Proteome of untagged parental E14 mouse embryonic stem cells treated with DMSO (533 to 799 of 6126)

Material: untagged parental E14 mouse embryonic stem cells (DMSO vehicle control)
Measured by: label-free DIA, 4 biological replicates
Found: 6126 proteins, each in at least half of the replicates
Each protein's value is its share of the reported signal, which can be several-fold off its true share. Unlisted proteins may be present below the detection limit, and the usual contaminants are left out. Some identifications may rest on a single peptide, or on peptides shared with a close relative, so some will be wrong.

rank,gene,protein,abundance (%)
533,Cnbp,CCHC-type zinc finger nucleic acid binding protein,0.023
534,Plin3,Perilipin-3,0.023
535,Aimp1,Aminoacyl tRNA synthase complex-interacting multifunctional protein 1,0.023
536,Glo1,Lactoylglutathione lyase,0.023
537,Srsf10,Serine/arginine-rich splicing factor 10,0.023
538,Cdc5l,Cell division cycle 5-like protein,0.023
539,Nop56,Nucleolar protein 56,0.023
540,Ppp2cb/Ppp2ca,Serine/threonine-protein phosphatase 2A catalytic subunit beta isoform,0.023
541,Lsm8,U6 snRNA-associated Sm-like protein LSm8,0.023
542,Atf1,Cyclic AMP-dependent transcription factor ATF-1,0.023
543,Trir,Telomerase RNA component interacting RNase,0.023
544,Cnn3,Calponin-3,0.023
545,Psip1,PC4 and SFRS1-interacting protein,0.023
546,Pqbp1,Polyglutamine-binding protein 1,0.023
547,Acp1,Low molecular weight phosphotyrosine protein phosphatase,0.023
548,Dnajc8,DnaJ homolog subfamily C member 8,0.023
549,Hspa4l/Hspa4/Hsph1,Heat shock 70 kDa protein 4L,0.022
550,Rsl1d1,Ribosomal L1 domain-containing protein 1,0.022
551,Pdha1,"Pyruvate dehydrogenase E1 component subunit alpha, somatic form, mitochondrial",0.022
552,Eif3k,Eukaryotic translation initiation factor 3 subunit K,0.022
553,Xrn2,5'-3' exoribonuclease 2,0.022
554,Psmd2,26S proteasome non-ATPase regulatory subunit 2,0.022
555,Msn,Moesin,0.022
556,Ppat,Amidophosphoribosyltransferase,0.022
557,Limd2/Lima1,LIM domain-containing protein 2,0.022
558,Psmd4,26S proteasome non-ATPase regulatory subunit 4,0.022
559,Eif5,Eukaryotic translation initiation factor 5,0.022
560,Ddb1,DNA damage-binding protein 1,0.022
561,Psmc5,26S proteasome regulatory subunit 8,0.022
562,Snrpa,U1 small nuclear ribonucleoprotein A,0.022
563,Ddx3x,ATP-dependent RNA helicase DDX3X,0.021
564,Srrt,Serrate RNA effector molecule homolog,0.021
565,Hars1,"Histidine--tRNA ligase, cytoplasmic",0.021
566,Mtdh,Protein LYRIC,0.021
567,Cdc37,Hsp90 co-chaperone Cdc37,0.021
568,Bclaf1,Bcl-2-associated transcription factor 1,0.021
569,Upp1,Uridine phosphorylase 1,0.021
570,Chmp2a,Charged multivesicular body protein 2a,0.021
571,Copa,Coatomer subunit alpha,0.021
572,Aprt,Adenine phosphoribosyltransferase,0.021
573,Ccdc124,Coiled-coil domain-containing protein 124,0.021
574,Cad,Multifunctional protein CAD,0.021
575,Eif3b,Eukaryotic translation initiation factor 3 subunit B,0.021
576,Tcea1,Transcription elongation factor A protein 1,0.021
577,Uchl3,Ubiquitin carboxyl-terminal hydrolase isozyme L3,0.021
578,Pfdn1,Prefoldin subunit 1,0.021
579,Psmc6,26S proteasome regulatory subunit 10B,0.021
580,Tars1,"Threonine--tRNA ligase 1, cytoplasmic",0.021
581,Vbp1,Prefoldin subunit 3,0.021
582,Sdha,"Succinate dehydrogenase [ubiquinone] flavoprotein subunit, mitochondrial",0.021
583,Echs1,"Enoyl-CoA hydratase, mitochondrial",0.021
584,Smarcc1/Smarcc2,SWI/SNF complex subunit SMARCC1,0.021
585,Cnpy2,Protein canopy homolog 2,0.021
586,Nedd8,Ubiquitin-like protein NEDD8,0.021
587,Nsun2,RNA cytosine C(5)-methyltransferase NSUN2,0.02
588,Immt,MICOS complex subunit Mic60,0.02
589,Cpsf6,Cleavage and polyadenylation specificity factor subunit 6,0.02
590,Ttn,Titin,0.02
591,Ube2m,NEDD8-conjugating enzyme Ubc12,0.02
592,Pdia4,Protein disulfide-isomerase A4,0.02
593,Uba52,Ubiquitin-ribosomal protein eL40 fusion protein,0.02
594,Sdhb,"Succinate dehydrogenase [ubiquinone] iron-sulfur subunit, mitochondrial",0.02
595,Psmd11,26S proteasome non-ATPase regulatory subunit 11,0.02
596,Map4,Microtubule-associated protein 4,0.02
597,Sf3a3,Splicing factor 3A subunit 3,0.02
598,Psph,Phosphoserine phosphatase,0.02
599,Psat1,Phosphoserine aminotransferase,0.02
600,Fen1,Flap endonuclease 1,0.02
601,Tial1,Nucleolysin TIAR,0.02
602,Polr2e,"DNA-directed RNA polymerases I, II, and III subunit RPABC1",0.02
603,Psmb2,Proteasome subunit beta type-2,0.02
604,Fus,RNA-binding protein FUS,0.02
605,Rbx1,E3 ubiquitin-protein ligase RBX1,0.02
606,Psma7,Proteasome subunit alpha type-7,0.02
607,Adh5,Alcohol dehydrogenase class-3,0.02
608,Atp5mf,"ATP synthase F(0) complex subunit f, mitochondrial",0.02
609,Actn3/Actn4/Actn1/…,Alpha-actinin-3,0.019
610,Utf1,Undifferentiated embryonic cell transcription factor 1,0.019
611,Uchl1,Ubiquitin carboxyl-terminal hydrolase isozyme L1,0.019
612,Pfas,Phosphoribosylformylglycinamidine synthase,0.019
613,Bsg,Basigin,0.019
614,Yap1,Transcriptional coactivator YAP1,0.019
615,Dars1,"Aspartate--tRNA ligase, cytoplasmic",0.019
616,Gnb1,Guanine nucleotide-binding protein G(I)/G(S)/G(T) subunit beta-1,0.019
617,Dnaja1,DnaJ homolog subfamily A member 1,0.019
618,Calu,Calumenin,0.019
619,Nup93,Nuclear pore complex protein Nup93,0.019
620,Crkl,Crk-like protein,0.019
621,Ddt,D-dopachrome decarboxylase,0.019
622,Fxr1,RNA-binding protein FXR1,0.019
623,Puf60,Poly(U)-binding-splicing factor PUF60,0.019
624,Sptbn1,"Spectrin beta chain, non-erythrocytic 1",0.019
625,Nup58,Nucleoporin p58/p45,0.019
626,Lrpap1,Alpha-2-macroglobulin receptor-associated protein,0.019
627,Rab11b,Ras-related protein Rab-11B,0.019
628,Ube2i,SUMO-conjugating enzyme UBC9,0.019
629,Smarca5,SWI/SNF-related matrix-associated actin-dependent regulator of chromatin subfamily A member 5,0.019
630,Atxn2l,Ataxin-2-like protein,0.019
631,Gnai2/Gnas/Gnai3,Guanine nucleotide-binding protein G(i) subunit alpha-2,0.019
632,Rrp9,U3 small nucleolar RNA-interacting protein 2,0.019
633,Psmd13,26S proteasome non-ATPase regulatory subunit 13,0.019
634,Ptms,Parathymosin,0.019
635,Rbm25,RNA-binding protein 25,0.019
636,Ipo5,Importin-5,0.019
637,Srsf9,Serine/arginine-rich splicing factor 9,0.019
638,Upf1,Regulator of nonsense transcripts 1,0.018
639,Spr,Sepiapterin reductase,0.018
640,Cbx5,Chromobox protein homolog 5,0.018
641,Atad3a,ATPase family AAA domain-containing protein 3A,0.018
642,Dctn2,Dynactin subunit 2,0.018
643,Atp2a2,Sarcoplasmic/endoplasmic reticulum calcium ATPase 2,0.018
644,Cap1,Adenylyl cyclase-associated protein 1,0.018
645,Pdhb,"Pyruvate dehydrogenase E1 component subunit beta, mitochondrial",0.018
646,Nutf2,Nuclear transport factor 2,0.018
647,Hmgcs1,"Hydroxymethylglutaryl-CoA synthase, cytoplasmic",0.018
648,Pak4,Serine/threonine-protein kinase PAK 4,0.018
649,Eif4e,Eukaryotic translation initiation factor 4E,0.018
650,Kpna2,Importin subunit alpha-1,0.018
651,Cdk1/Cdk4/Cdk5/…,Cyclin-dependent kinase 1,0.018
652,Tcof1,Treacle protein,0.018
653,Yars1,"Tyrosine--tRNA ligase, cytoplasmic",0.018
654,Psmc1,26S proteasome regulatory subunit 4,0.018
655,Serf2,Small EDRK-rich factor 2,0.018
656,Psmd8,26S proteasome non-ATPase regulatory subunit 8,0.018
657,Eif2s3y,"Eukaryotic translation initiation factor 2 subunit 3, Y-linked",0.018
658,Pdap1,28 kDa heat- and acid-stable phosphoprotein,0.018
659,Sf3b3,Splicing factor 3B subunit 3,0.018
660,Cs,"Citrate synthase, mitochondrial",0.018
661,Cstb,Cystatin-B,0.018
662,Ranbp2,E3 SUMO-protein ligase RanBP2,0.018
663,Septin7,Septin-7,0.018
664,Snx3,Sorting nexin-3,0.018
665,Uhrf1,E3 ubiquitin-protein ligase UHRF1,0.018
666,Lig1,DNA ligase 1,0.018
667,Sgta,Small glutamine-rich tetratricopeptide repeat-containing protein alpha,0.018
668,Psme1,Proteasome activator complex subunit 1,0.018
669,Tamm41,"Phosphatidate cytidylyltransferase, mitochondrial",0.017
670,Nmt1,Glycylpeptide N-tetradecanoyltransferase 1,0.017
671,Eif3i,Eukaryotic translation initiation factor 3 subunit I,0.017
672,Flna,Filamin-A,0.017
673,Bola2,BolA-like protein 2,0.017
674,Naa50,N-alpha-acetyltransferase 50,0.017
675,Idh3a,"Isocitrate dehydrogenase [NAD] subunit alpha, mitochondrial",0.017
676,Atp6v1a,V-type proton ATPase catalytic subunit A,0.017
677,Hk1,Hexokinase-1,0.017
678,Chtop,Chromatin target of PRMT1 protein,0.017
679,Kars1,Lysine--tRNA ligase,0.017
680,Uap1l1,UDP-N-acetylhexosamine pyrophosphorylase-like protein 1,0.017
681,Psma4,Proteasome subunit alpha type-4,0.017
682,Csde1,Cold shock domain-containing protein E1,0.017
683,Macroh2a1,Core histone macro-H2A.1,0.017
684,Zcchc8,Zinc finger CCHC domain-containing protein 8,0.017
685,Smc2,Structural maintenance of chromosomes protein 2,0.017
686,Gspt2/Gspt1,Eukaryotic peptide chain release factor GTP-binding subunit ERF3B,0.017
687,Senp1,Sentrin-specific protease 1,0.017
688,Rbm4,RNA-binding protein 4,0.017
689,Amt,"Aminomethyltransferase, mitochondrial",0.017
690,Suclg1,"Succinate--CoA ligase [ADP/GDP-forming] subunit alpha, mitochondrial",0.017
691,Acta2/Actc1,"Actin, aortic smooth muscle",0.017
692,Elob,Elongin-B,0.017
693,Ddost,Dolichyl-diphosphooligosaccharide--protein glycosyltransferase 48 kDa subunit,0.017
694,Abcf2,ATP-binding cassette sub-family F member 2,0.017
695,Tecr,Very-long-chain enoyl-CoA reductase,0.017
696,Dnah17,Dynein axonemal heavy chain 17,0.017
697,Qki,KH domain-containing RNA-binding protein QKI,0.017
698,Edf1,Endothelial differentiation-related factor 1,0.017
699,Tpr,Nucleoprotein TPR,0.017
700,Wbp11,WW domain-binding protein 11,0.017
701,Srrm1,Serine/arginine repetitive matrix protein 1,0.017
702,Phf5a,PHD finger-like domain-containing protein 5A,0.017
703,Arpc5,Actin-related protein 2/3 complex subunit 5,0.017
704,Sart3,"Spliceosome associated factor 3, U4/U6 recycling protein",0.016
705,Fam25a,Protein FAM25A,0.016
706,Oat,"Ornithine aminotransferase, mitochondrial",0.016
707,Cfdp1,Craniofacial development protein 1,0.016
708,Casc3,Protein CASC3,0.016
709,Arpc4,Actin-related protein 2/3 complex subunit 4,0.016
710,Prdx3,"Thioredoxin-dependent peroxide reductase, mitochondrial",0.016
711,Hsd17b10,3-hydroxyacyl-CoA dehydrogenase type-2,0.016
712,Eif1a/Eif1ax,Eukaryotic translation initiation factor 1A,0.016
713,Tcerg1,Transcription elongation regulator 1,0.016
714,Xpnpep1,Xaa-Pro aminopeptidase 1,0.016
715,Mbd3,Methyl-CpG-binding domain protein 3,0.016
716,Bop1,Ribosome biogenesis protein BOP1,0.016
717,Sf3b1,Splicing factor 3B subunit 1,0.016
718,Coro1c,Coronin-1C,0.016
719,Sbds,Ribosome maturation protein SBDS,0.016
720,Vars1,Valine--tRNA ligase,0.016
721,Safb,Scaffold attachment factor B1,0.016
722,Gcsh,"Glycine cleavage system H protein, mitochondrial",0.016
723,Chd4,Chromodomain-helicase-DNA-binding protein 4,0.016
724,Arf3/Arf1,ADP-ribosylation factor 3,0.016
725,Arpc3,Actin-related protein 2/3 complex subunit 3,0.016
726,Mrpl12,Large ribosomal subunit protein bL12m,0.016
727,Hcfc1,Host cell factor 1,0.016
728,Ywhab,14-3-3 protein beta/alpha,0.016
729,Rnh1,Ribonuclease inhibitor,0.016
730,Ahsa1,Activator of 90 kDa heat shock protein ATPase homolog 1,0.016
731,Lig3,DNA ligase 3,0.016
732,Dhfr,Dihydrofolate reductase,0.015
733,Eif3j1/Eif3j2,Eukaryotic translation initiation factor 3 subunit J-A,0.015
734,Idh2,"Isocitrate dehydrogenase [NADP], mitochondrial",0.015
735,Nifk,MKI67 FHA domain-interacting nucleolar phosphoprotein,0.015
736,Abcf1,ATP-binding cassette sub-family F member 1,0.015
737,Wdr33,pre-mRNA 3' end processing protein WDR33,0.015
738,Pym1,Partner of Y14 and mago,0.015
739,Nherf1,Na(+)/H(+) exchange regulatory cofactor NHE-RF1,0.015
740,Flnb,Filamin-B,0.015
741,Tnrc18,Trinucleotide repeat-containing gene 18 protein,0.015
742,Gar1,H/ACA ribonucleoprotein complex subunit 1,0.015
743,Lsm14a,Protein LSM14 homolog A,0.015
744,Mov10,Putative helicase MOV-10,0.015
745,Rfc4,Replication factor C subunit 4,0.015
746,Sh3gl1/Sh3gl2,Endophilin-A2,0.015
747,Snrpa1,U2 small nuclear ribonucleoprotein A',0.015
748,Srm,Spermidine synthase,0.015
749,Pfkl,"ATP-dependent 6-phosphofructokinase, liver type",0.015
750,Ccs,Copper chaperone for superoxide dismutase,0.015
751,Gstp1,Glutathione S-transferase P 1,0.015
752,Rars1,"Arginine--tRNA ligase, cytoplasmic",0.015
753,Anxa7,Annexin A7,0.015
754,Uqcrfs1,"Cytochrome b-c1 complex subunit Rieske, mitochondrial",0.015
755,Aldh2,"Aldehyde dehydrogenase, mitochondrial",0.015
756,Purb/Pura,Transcriptional regulator protein Pur-beta,0.015
757,Lmnb2,Lamin-B2,0.015
758,Ube2l3,Ubiquitin-conjugating enzyme E2 L3,0.015
759,Ubxn1,UBX domain-containing protein 1,0.015
760,Gatad2a,Transcriptional repressor p66 alpha,0.015
761,Dld,"Dihydrolipoyl dehydrogenase, mitochondrial",0.015
762,Nop2,28S rRNA (cytosine-C(5))-methyltransferase,0.015
763,Tomm70,Mitochondrial import receptor subunit TOM70,0.015
764,Hells,Lymphocyte-specific helicase,0.015
765,Pycr2/Pycr1,Pyrroline-5-carboxylate reductase 2,0.015
766,Eif4a3,Eukaryotic initiation factor 4A-III,0.015
767,Nans,N-acetylneuraminate-9-phosphate synthase,0.015
768,Rbbp7,Histone-binding protein RBBP7,0.015
769,Apex1,DNA repair nuclease/redox regulator APEX1,0.015
770,Gstm1,Glutathione S-transferase Mu 1,0.015
771,Ddx19a,ATP-dependent RNA helicase DDX19A,0.015
772,Nudt5,ADP-sugar pyrophosphatase,0.015
773,Hadhb,"Trifunctional enzyme subunit beta, mitochondrial",0.015
774,Mapk1,Mitogen-activated protein kinase 1,0.015
775,Fkbp5,Peptidyl-prolyl cis-trans isomerase FKBP5,0.015
776,Bub3,Mitotic checkpoint protein BUB3,0.015
777,Ftsj3,pre-rRNA 2'-O-ribose RNA methyltransferase FTSJ3,0.015
778,Sars1,"Serine--tRNA ligase, cytoplasmic",0.015
779,Rrs1,Ribosome biogenesis regulatory protein homolog,0.014
780,Ywhah,14-3-3 protein eta,0.014
781,Atp5if1,"ATPase inhibitor, mitochondrial",0.014
782,Gtpbp4,GTP-binding protein 4,0.014
783,Nop10,H/ACA ribonucleoprotein complex subunit 3,0.014
784,Dsg2,Desmoglein-2,0.014
785,Bcas3,BCAS3 microtubule associated cell migration factor,0.014
786,Luc7l2/Luc7l,Putative RNA-binding protein Luc7-like 2,0.014
787,Gmps,GMP synthase [glutamine-hydrolyzing],0.014
788,Grhpr,Glyoxylate reductase/hydroxypyruvate reductase,0.014
789,Rab7a,Ras-related protein Rab-7a,0.014
790,Gfus,GDP-L-fucose synthase,0.014
791,Ddx18,ATP-dependent RNA helicase DDX18,0.014
792,Sec61b,Protein transport protein Sec61 subunit beta,0.014
793,Grpel1,"GrpE protein homolog 1, mitochondrial",0.014
794,Gpx4,Phospholipid hydroperoxide glutathione peroxidase GPX4,0.014
795,Ubqln4,Ubiquilin-4,0.014
796,Pak1ip1,p21-activated protein kinase-interacting protein 1,0.014
797,Dbi,Acyl-CoA-binding protein,0.014
798,Ubap2,Ubiquitin-associated protein 2,0.014
799,Tpp2,Tripeptidyl-peptidase 2,0.014